**Os01g0706500 (Os01g0706500 protein) in Oryza sativa**

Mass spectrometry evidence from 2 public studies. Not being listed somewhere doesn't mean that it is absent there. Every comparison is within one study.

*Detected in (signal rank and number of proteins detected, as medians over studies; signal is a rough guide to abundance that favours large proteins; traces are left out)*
  seedling — rank 880 of 4200 (1 study)
  cultured cells — rank 1300 of 1900 (1 study)

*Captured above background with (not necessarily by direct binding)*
  pull-down from GPX1-overexpressing line vs wild type, in pull-downs from native extracts of 2-week-old rice seedlings: 4.1x (n=3)